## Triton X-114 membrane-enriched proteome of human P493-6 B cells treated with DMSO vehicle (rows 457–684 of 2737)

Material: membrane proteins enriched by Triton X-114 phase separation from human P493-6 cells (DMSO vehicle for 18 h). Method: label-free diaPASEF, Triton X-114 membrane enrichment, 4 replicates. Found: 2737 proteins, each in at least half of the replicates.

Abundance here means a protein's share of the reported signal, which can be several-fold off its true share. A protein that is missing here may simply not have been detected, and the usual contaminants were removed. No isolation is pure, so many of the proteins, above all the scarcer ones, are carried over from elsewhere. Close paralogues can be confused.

Sedoheptulokinase (SHPK): 0.042%, known location: cytoplasm; Inosine-5'-monophosphate dehydrogenase 2 (IMPDH2): 0.041%, known location: cytoplasm and nucleus; Zinc finger CCCH-type antiviral protein 1 (ZC3HAV1): 0.041%, known location: cytoplasm and nucleus; NADH dehydrogenase [ubiquinone] 1 beta subcomplex subunit 5, mitochondrial (NDUFB5): 0.041%, known location: mitochondrion; E3 ubiquitin-protein ligase ZNRF2 (ZNRF2): 0.041%, known location: endosome membrane and lysosome; Ubiquitin-associated protein 2-like (UBAP2L): 0.041%, known location: nucleus and chromosome; Tyrosine-protein kinase Fyn (FYN/SRC): 0.04%, known location: cytoplasm and nucleus; Elongation factor Tu, mitochondrial (TUFM): 0.04%, known location: mitochondrion; Protein C19orf12 (C19orf12): 0.04%, known location: mitochondrion and endoplasmic reticulum; Coatomer subunit beta (COPB1): 0.04%, known location: cytoplasm and Golgi; Poly(rC)-binding protein 2 (PCBP2): 0.04%, known location: nucleus and cytoplasm; Cofilin-1 (CFL1/CFL2): 0.04%, known location: nucleus and cytoplasm; Leucine-rich repeat-containing protein 59 (LRRC59): 0.04%, known location: microsome membrane and endoplasmic reticulum; Acyl-protein thioesterase 1 (LYPLA1): 0.04%, known location: cytoplasm and cell membrane; High affinity cationic amino acid transporter 1 (SLC7A1): 0.04%, known location: cell membrane; BPTF-associated chromatin complex component 1 (BACC1): 0.04%, known location: nucleus; Transmembrane emp24 domain-containing protein 5 (TMED5): 0.04%, known location: endoplasmic reticulum and Golgi; Cytochrome b-c1 complex subunit 1, mitochondrial (UQCRC1): 0.04%, known location: mitochondrion; Transmembrane emp24 domain-containing protein 1 (TMED1): 0.039%, known location: cell membrane and endoplasmic reticulum; Voltage-gated hydrogen channel 1 (HVCN1): 0.039%, known location: cell membrane and apical cell membrane; Sarcoplasmic/endoplasmic reticulum calcium ATPase 2 (ATP2A2): 0.039%, known location: endoplasmic reticulum and sarcoplasmic reticulum membrane; Golgi reassembly-stacking protein 2 (GORASP2): 0.039%, known location: Golgi and endoplasmic reticulum; Ras-related C3 botulinum toxin substrate 2 (RAC2): 0.039%, known location: cytoplasm; C-1-tetrahydrofolate synthase, cytoplasmic (MTHFD1): 0.039%, known location: cytoplasm; Sorting and assembly machinery component 50 homolog (SAMM50): 0.039%, known location: mitochondrion and cytoplasm; Signal peptidase complex subunit 3 (SPCS3): 0.038%, known location: endoplasmic reticulum; Peflin (PEF1): 0.038%, known location: cytoplasm and endoplasmic reticulum; Cytochrome b-245 light chain (CYBA): 0.038%, known location: cell membrane.
CD180 antigen (CD180): 0.038%, known location: cell membrane; Signal peptidase complex subunit 2 (SPCS2): 0.038%, known location: endoplasmic reticulum; Membrane cofactor protein (CD46): 0.038%, known location: cytoplasmic vesicle and secretory vesicle; Ragulator complex protein LAMTOR2 (LAMTOR2): 0.038%, known location: late endosome membrane and lysosome; ATP synthase F(0) complex subunit a (MT-ATP6): 0.037%, known location: mitochondrion; Importin subunit alpha-1 (KPNA2): 0.037%, known location: cytoplasm and nucleus; BRI3-binding protein (BRI3BP): 0.037%, known location: mitochondrion; Solute carrier family 35 member F2 (SLC35F2): 0.037%, known location: membrane; Napsin-A (NAPSA): 0.037%, known location: secreted; NADH dehydrogenase [ubiquinone] 1 beta subcomplex subunit 6 (NDUFB6): 0.037%, known location: mitochondrion; Ergosterol biosynthetic protein 28 homolog (ERG28): 0.037%, known location: endoplasmic reticulum; Uncharacterized protein FAM241A (FAM241A): 0.037%, known location: membrane; Transmembrane protein 179B (TMEM179B): 0.037%, known location: membrane; GTPase HRas (HRAS): 0.036%, known location: cell membrane and Golgi; Protein MON2 homolog (MON2): 0.036%, known location: early endosome membrane; Transmembrane protein 33 (TMEM33): 0.036%, known location: endoplasmic reticulum and melanosome; NADH dehydrogenase [ubiquinone] 1 subunit C2 (NDUFC2): 0.036%, known location: mitochondrion; NAD(P) transhydrogenase, mitochondrial (NNT): 0.036%, known location: mitochondrion; WD repeat domain phosphoinositide-interacting protein 2 (WIPI2): 0.036%, known location: preautophagosomal structure membrane; Cleavage stimulation factor subunit 2 (CSTF2): 0.035%, known location: nucleus; Alpha-1,3-mannosyl-glycoprotein 2-beta-N-acetylglucosaminyltransferase (MGAT1): 0.035%, known location: Golgi and cytoplasm; Glucose-6-phosphate isomerase (GPI): 0.035%, known location: cytoplasm and secreted; Apolipoprotein L3 (APOL3): 0.035%, known location: cytoplasm; Large ribosomal subunit protein uL15 (RPL27A): 0.035%, known location: cytoplasm; Small ribosomal subunit protein eS8 (RPS8): 0.035%, known location: cytoplasm and membrane; Large ribosomal subunit protein uL23 (RPL23A): 0.035%, known location: cytoplasm and nucleus; Small ribosomal subunit protein uS8 (RPS15A): 0.035%, known location: cytoplasm and nucleus; ADP-ribosylation factor 6 (ARF6): 0.035%, known location: cytoplasm and cytosol.
Lysosomal membrane ascorbate-dependent ferrireductase CYB561A3 (CYB561A3): 0.034%, known location: late endosome membrane and lysosome; Transmembrane protein 245 (TMEM245): 0.034%, known location: membrane; Limb region 1 protein homolog (LMBR1): 0.034%, known location: membrane; Exportin-4 (XPO4): 0.034%, known location: cytoplasm and nucleus; Proteasomal ubiquitin receptor ADRM1 (ADRM1): 0.034%, known location: cytoplasm and nucleus; Sorcin (SRI): 0.034%, known location: cytoplasm and sarcoplasmic reticulum membrane; Ras-related protein Rab-3D (RAB3D): 0.034%, known location: cell membrane; Methionine--tRNA ligase, cytoplasmic (MARS1): 0.034%, known location: cytoplasm and cytosol; TATA-binding protein-associated factor 172 (BTAF1): 0.034%, known location: nucleus; DnaJ homolog subfamily C member 7 (DNAJC7): 0.033%, known location: cytoplasm and nucleus; UBX domain-containing protein 4 (UBXN4): 0.033%, known location: endoplasmic reticulum and nucleus; SLC35A4 upstream open reading frame protein (SLC35A4): 0.033%, known location: mitochondrion; ER membrane protein complex subunit 10 (EMC10): 0.033%, known location: endoplasmic reticulum and secreted; E3 ubiquitin-protein ligase RNF170 (RNF170): 0.033%, known location: endoplasmic reticulum; Proteasome adapter and scaffold protein ECM29 (ECPAS): 0.033%, known location: endoplasmic reticulum and endosome; Protein phosphatase 1A (PPM1A): 0.033%, known location: nucleus and cytoplasm; Succinate dehydrogenase [ubiquinone] iron-sulfur subunit, mitochondrial (SDHB): 0.033%, known location: mitochondrion; Stalled ribosome sensor GCN1 (GCN1): 0.033%, known location: cytoplasm; Glycoprotein-N-acetylgalactosamine 3-beta-galactosyltransferase 1 (C1GALT1): 0.033%, known location: membrane; Migration and invasion enhancer 1 (MIEN1): 0.033%, known location: cytoplasm and cytosol; Medium-chain specific acyl-CoA dehydrogenase, mitochondrial (ACADM): 0.033%, known location: mitochondrion; Neutral amino acid transporter B(0) (SLC1A5): 0.033%, known location: cell membrane and melanosome; Copper transport protein ATOX1 (ATOX1): 0.032%; HLA class II histocompatibility antigen, DO alpha chain (HLA-DOA): 0.032%, known location: endosome membrane and lysosome; Lamin-B2 (LMNB2): 0.032%, known location: nucleus; Patatin-like phospholipase domain-containing protein 4 (PNPLA4): 0.032%, known location: mitochondrion; SRA stem-loop-interacting RNA-binding protein, mitochondrial (SLIRP): 0.032%, known location: mitochondrion and nucleus; Chloride intracellular channel protein 1 (CLIC1): 0.032%, known location: nucleus and cytoplasm.
Phosphoprotein associated with glycosphingolipid-enriched microdomains 1 (PAG1): 0.032%, known location: cell membrane; Adenylate kinase 4, mitochondrial (AK4): 0.032%, known location: mitochondrion; Phospholipase A-2-activating protein (PLAA): 0.032%, known location: nucleus and cytoplasm; ICOS ligand (ICOSLG): 0.032%, known location: cell membrane; NPC intracellular cholesterol transporter 1 (NPC1): 0.032%, known location: late endosome membrane and lysosome; Cytoplasmic dynein 1 heavy chain 1 (DYNC1H1): 0.032%, known location: cytoplasm and cytoskeleton; Myeloid-associated differentiation marker (MYADM): 0.032%, known location: membrane; Protein ERGIC-53 (LMAN1): 0.031%, known location: endoplasmic reticulum and Golgi; V-type proton ATPase subunit d 1 (ATP6V0D1): 0.031%, known location: membrane and lysosome; Cytosolic phospholipase A2 (PLA2G4A): 0.031%, known location: cytoplasm and Golgi; Lysosome-associated membrane glycoprotein 2 (LAMP2): 0.031%, known location: lysosome and endosome membrane; Myelin basic protein (MBP): 0.031%, known location: myelin membrane and nucleus; Prostaglandin E synthase 2 (PTGES2): 0.031%, known location: Golgi and cytoplasm; Adhesion G protein-coupled receptor E5 (ADGRE5): 0.031%, known location: cell membrane and secreted; T-complex protein 1 subunit delta (CCT4): 0.031%, known location: cytoplasm and melanosome; Cytoplasmic phosphatidylinositol transfer protein 1 (PITPNC1): 0.031%, known location: cytoplasm; Replication factor C subunit 2 (RFC2): 0.031%, known location: nucleus; GEL complex subunit OPTI (RAB5IF): 0.031%, known location: endoplasmic reticulum and mitochondrion; Neutral amino acid transporter A (SLC1A4): 0.031%, known location: membrane and melanosome; Leukotriene A-4 hydrolase (LTA4H): 0.031%, known location: cytoplasm; Antigen peptide transporter 2 (TAP2): 0.031%, known location: endoplasmic reticulum; Protein NipSnap homolog 1 (NIPSNAP1): 0.031%, known location: mitochondrion; Nucleoside diphosphate kinase A (NME1/NME2): 0.031%, known location: cytoplasm and nucleus; Leukocyte antigen CD37 (CD37): 0.031%, known location: cell membrane; Small ribosomal subunit protein uS11 (RPS14): 0.03%, known location: cytoplasm and nucleus; Transmembrane 9 superfamily member 3 (TM9SF3): 0.03%, known location: membrane; Transient receptor potential cation channel subfamily V member 2 (TRPV2): 0.03%, known location: cell membrane and cytoplasm; Extended synaptotagmin-1 (ESYT1): 0.03%, known location: endoplasmic reticulum and cell membrane.
Outer mitochondrial transmembrane helix translocase (ATAD1): 0.03%, known location: mitochondrion and peroxisome; Ras-related protein Rab-35 (RAB35): 0.03%, known location: cell membrane and membrane; Prostaglandin G/H synthase 1 (PTGS1): 0.03%, known location: microsome membrane and endoplasmic reticulum; STARD3 N-terminal-like protein (STARD3NL): 0.03%, known location: late endosome membrane; Germinal center-associated signaling and motility protein (GCSAM): 0.03%, known location: cytoplasm and cell membrane; Guanine nucleotide exchange factor MSS4 (RABIF): 0.03%; Volume-regulated anion channel subunit LRRC8C (LRRC8C): 0.03%, known location: cell membrane and endoplasmic reticulum; Cathepsin D (CTSD): 0.03%, known location: lysosome and melanosome; Translocation protein SEC63 homolog (SEC63): 0.03%, known location: endoplasmic reticulum; ER membrane protein complex subunit 1 (EMC1): 0.03%, known location: endoplasmic reticulum; V-type proton ATPase subunit S1 (ATP6AP1): 0.03%, known location: endoplasmic reticulum and cytoplasmic vesicle; Guanine nucleotide-binding protein G(s) subunit alpha isoforms short (GNAS): 0.029%, known location: cell membrane; Apoptosis-inducing factor 1, mitochondrial (AIFM1): 0.029%, known location: mitochondrion and cytoplasm; Immunoglobulin superfamily member 8 (IGSF8): 0.029%, known location: cell membrane; Hexokinase-1 (HK1): 0.029%, known location: mitochondrion and cytoplasm; ADP-ribosylation factor-like protein 6-interacting protein 1 (ARL6IP1): 0.029%, known location: endomembrane system and endoplasmic reticulum; Uncharacterized protein KIAA2013 (KIAA2013): 0.029%, known location: membrane; Nucleolysin TIAR (TIAL1): 0.029%, known location: nucleus and cytoplasm; Small ribosomal subunit protein eS6 (RPS6): 0.029%, known location: cytoplasm and nucleus; Motile sperm domain-containing protein 2 (MOSPD2): 0.029%, known location: endoplasmic reticulum; Prenylcysteine oxidase 1 (PCYOX1): 0.029%, known location: lysosome; Ankyrin repeat and SOCS box protein 6 (ASB6): 0.029%, known location: cytoplasm; Dehydrogenase/reductase SDR family member 7 (DHRS7): 0.029%, known location: endoplasmic reticulum; Acylglycerol kinase, mitochondrial (AGK): 0.029%, known location: mitochondrion; Aspartate--tRNA ligase, cytoplasmic (DARS1): 0.029%, known location: cytoplasm and cytosol; Histone-binding protein RBBP7 (RBBP7): 0.029%, known location: nucleus; Transgelin-2 (TAGLN2): 0.029%; ER membrane protein complex subunit 2 (EMC2): 0.028%, known location: endoplasmic reticulum.
Monocarboxylate transporter 1 (SLC16A1): 0.028%, known location: cell membrane and basolateral cell membrane; Protein disulfide-isomerase A3 (PDIA3): 0.028%, known location: endoplasmic reticulum and melanosome; MOB kinase activator 1B (MOB1B/MOB1A): 0.028%, known location: cytoplasm and nucleus; Molybdate-anion transporter (MFSD5): 0.028%, known location: cell membrane; DnaJ homolog subfamily A member 1 (DNAJA1): 0.028%, known location: membrane and cytoplasm; Transketolase (TKT): 0.028%; Nuclear pore complex protein Nup93 (NUP93): 0.028%, known location: nucleus and nuclear pore complex; 26S proteasome non-ATPase regulatory subunit 11 (PSMD11): 0.028%, known location: nucleus and cytoplasm; Ubiquinone biosynthesis protein COQ9, mitochondrial (COQ9): 0.028%, known location: mitochondrion; MTOR-associated protein MEAK7 (MEAK7): 0.028%, known location: membrane and cytoplasm; Signaling threshold-regulating transmembrane adapter 1 (SIT1): 0.028%, known location: cell membrane; Protein jagunal homolog 1 (JAGN1): 0.028%, known location: endoplasmic reticulum; Synaptic vesicle membrane protein VAT-1 homolog (VAT1): 0.028%, known location: cytoplasm and mitochondrion; Spermidine synthase (SRM): 0.028%; MICOS complex subunit MIC19 (CHCHD3): 0.028%, known location: mitochondrion and cytoplasm; Fc receptor-like protein 3 (FCRL3): 0.028%, known location: cell membrane and cell projection; HLA class II histocompatibility antigen, DO beta chain (HLA-DOB): 0.028%, known location: endosome membrane and lysosome; Ubiquinone biosynthesis O-methyltransferase, mitochondrial (COQ3): 0.028%, known location: mitochondrion; Bcl2-associated agonist of cell death (BAD): 0.027%, known location: mitochondrion and cytoplasm; Catechol O-methyltransferase (COMT): 0.027%, known location: cytoplasm and cell membrane; Peptidyl-prolyl cis-trans isomerase A (PPIA): 0.027%, known location: cytoplasm and secreted; Large ribosomal subunit protein eL27 (RPL27): 0.027%, known location: cytoplasm and cytosol; FAS-associated factor 2 (FAF2): 0.027%, known location: cytoplasm and lipid droplet; Cytochrome b-c1 complex subunit 2, mitochondrial (UQCRC2): 0.027%, known location: mitochondrion; Serine hydroxymethyltransferase, mitochondrial (SHMT2): 0.027%, known location: mitochondrion and cytoplasm; NADH dehydrogenase [ubiquinone] iron-sulfur protein 2, mitochondrial (NDUFS2): 0.027%, known location: mitochondrion; Mitochondrial fission 1 protein (FIS1): 0.027%, known location: mitochondrion and peroxisome; Mitochondrial import inner membrane translocase subunit TIM16 (PAM16): 0.027%, known location: mitochondrion.
ADP/ATP translocase 1 (SLC25A4): 0.027%, known location: mitochondrion and membrane; ATP-dependent RNA helicase DDX39A (DDX39A/DDX39B): 0.027%, known location: nucleus and cytoplasm; Eukaryotic translation initiation factor 3 subunit E (EIF3E): 0.027%, known location: cytoplasm and nucleus; Protein HTATIP2 (HTATIP2): 0.026%, known location: cytoplasm; Guanine nucleotide-binding protein G(I)/G(S)/G(T) subunit beta-1 (GNB1): 0.026%; L-2-hydroxyglutarate dehydrogenase, mitochondrial (L2HGDH): 0.026%, known location: mitochondrion; Serine/threonine-protein kinase VRK2 (VRK2): 0.026%, known location: cytoplasm and endoplasmic reticulum; NADH-ubiquinone oxidoreductase chain 1 (MT-ND1): 0.026%, known location: mitochondrion; Cullin-3 (CUL3): 0.026%, known location: nucleus and Golgi; Microsomal glutathione S-transferase 1 (MGST1): 0.026%, known location: endoplasmic reticulum and mitochondrion; Pyridoxal-dependent decarboxylase domain-containing protein 1 (PDXDC1): 0.026%; NADH dehydrogenase [ubiquinone] 1 alpha subcomplex subunit 13 (NDUFA13): 0.025%, known location: mitochondrion and nucleus; Histone acetyltransferase type B catalytic subunit (HAT1): 0.025%, known location: nucleus and mitochondrion; Palmitoyltransferase ZDHHC20 (ZDHHC20): 0.025%, known location: Golgi and cell membrane; Protein phosphatase 1G (PPM1G): 0.025%, known location: cytoplasm and membrane; Very-long-chain (3R)-3-hydroxyacyl-CoA dehydratase 3 (HACD3): 0.025%, known location: endoplasmic reticulum; Ran GTPase-activating protein 1 (RANGAP1): 0.025%, known location: cytoplasm and nucleus; DnaJ homolog subfamily C member 5 (DNAJC5): 0.025%, known location: cytoplasm and cytosol; 26S proteasome regulatory subunit 8 (PSMC5): 0.025%, known location: cytoplasm and nucleus; Activator of 90 kDa heat shock protein ATPase homolog 1 (AHSA1): 0.025%, known location: cytoplasm and cytosol; Bax inhibitor 1 (TMBIM6): 0.025%, known location: endoplasmic reticulum; Protein FAM114A2 (FAM114A2): 0.025%; HLA class II histocompatibility antigen, DP alpha 1 chain (HLA-DPA1): 0.024%, known location: cell membrane and endoplasmic reticulum; Proteasome subunit alpha type-5 (PSMA5): 0.024%, known location: cytoplasm and nucleus; Zinc finger FYVE domain-containing protein 1 (ZFYVE1): 0.024%, known location: Golgi and endoplasmic reticulum; Mitochondrial 2-oxoglutarate/malate carrier protein (SLC25A11): 0.024%, known location: mitochondrion; 2'-5'-oligoadenylate synthase 2 (OAS2): 0.024%, known location: cytoplasm and perinuclear region; Retinol dehydrogenase 11 (RDH11): 0.024%, known location: endoplasmic reticulum.
Ras GTPase-activating-like protein IQGAP2 (IQGAP2): 0.024%; Myoferlin (MYOF): 0.024%, known location: cell membrane and nucleus; Large ribosomal subunit protein eL15 (RPL15): 0.024%, known location: cytoplasm; Sodium-dependent multivitamin transporter (SLC5A6): 0.024%, known location: cell membrane and apical cell membrane; Tetraspanin-14 (TSPAN14): 0.024%, known location: cell membrane; WD repeat- and FYVE domain-containing protein 4 (WDFY4): 0.024%, known location: early endosome and endoplasmic reticulum; Nucleosome assembly protein 1-like 1 (NAP1L1): 0.024%, known location: nucleus and melanosome; Programmed cell death protein 10 (PDCD10): 0.024%, known location: cytoplasm and Golgi; Ras-related protein R-Ras2 (RRAS2): 0.024%, known location: cell membrane and Golgi; Guanine nucleotide-binding protein G(I)/G(S)/G(O) subunit gamma-2 (GNG2): 0.024%, known location: cell membrane; Ras-related protein Rab-31 (RAB31): 0.024%, known location: Golgi and early endosome; Putative lipid scramblase CLPTM1 (CLPTM1): 0.024%, known location: membrane; T-complex protein 1 subunit beta (CCT2): 0.023%, known location: cytoplasm; Adenine phosphoribosyltransferase (APRT): 0.023%, known location: cytoplasm; Trimeric intracellular cation channel type A (TMEM38A): 0.023%, known location: sarcoplasmic reticulum membrane and nucleus; ATP synthase subunit s, mitochondrial (DMAC2L): 0.023%, known location: mitochondrion; Negative elongation factor C/D (NELFCD): 0.023%, known location: nucleus; Syntaxin-6 (STX6): 0.023%, known location: Golgi and recycling endosome membrane; RNA-binding protein 26 (RBM26): 0.023%; Phospholipid-transporting ATPase IA (ATP8A1): 0.023%, known location: cytoplasmic vesicle and secretory vesicle; Adenosylhomocysteinase (AHCY): 0.023%, known location: cytoplasm and melanosome; Presenilin-1 (PSEN1): 0.023%, known location: endoplasmic reticulum and Golgi; Programmed cell death 6-interacting protein (PDCD6IP): 0.023%, known location: cytoplasm and cytosol; Diablo IAP-binding mitochondrial protein (DIABLO): 0.023%, known location: mitochondrion and cytoplasm; Integrin beta-7 (ITGB7): 0.023%, known location: cell membrane; Thioredoxin-related transmembrane protein 4 (TMX4): 0.023%, known location: nucleus and endoplasmic reticulum; Guanine nucleotide-binding protein G(I)/G(S)/G(O) subunit gamma-7 (GNG7): 0.023%, known location: cell membrane; Large ribosomal subunit protein eL6 (RPL6): 0.023%, known location: cytoplasm and cytosol.
Poly(rC)-binding protein 1 (PCBP1): 0.023%, known location: nucleus and cytoplasm; Mitochondrial Rho GTPase 1 (RHOT1): 0.023%, known location: mitochondrion; Melanotransferrin (MELTF): 0.023%, known location: cell membrane; SPRY domain-containing protein 7 (SPRYD7): 0.023%.